**Caenorhabditis elegans ced-6 (Cell death protein 6)**

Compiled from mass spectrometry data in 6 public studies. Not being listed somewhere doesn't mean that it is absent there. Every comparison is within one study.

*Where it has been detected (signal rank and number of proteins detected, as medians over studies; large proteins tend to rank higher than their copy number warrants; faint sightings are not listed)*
- whole body — rank 3800 of 5700 (2 studies, 3400 to 4100)

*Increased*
- whole 4-day-old adult Caenorhabditis elegans EG1285 unc-47p::GFP GABAergic reporter worms | 200 µg/mL silica nanoparticles vs water mock control | 1.7-fold (n=6)

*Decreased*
- soluble fraction of lysate from non-synchronized hsp-17 deletion Caenorhabditis elegans heated at 37 °C | added Hsp17 vs no added chaperone | 1.6-fold (n=4)
- whole adult Caenorhabditis elegans worms fed E. coli HT115 | ncl-1 RNAi vs control RNAi at adult day 2 | 3.6-fold (n=5)

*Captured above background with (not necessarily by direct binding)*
- streptavidin pull-downs of biotinylated proteins from whole Caenorhabditis elegans animals | DAF-16::TurboID pull-down vs control line pull-down, wild-type background | quantified only in DAF-16 wild type (n=3)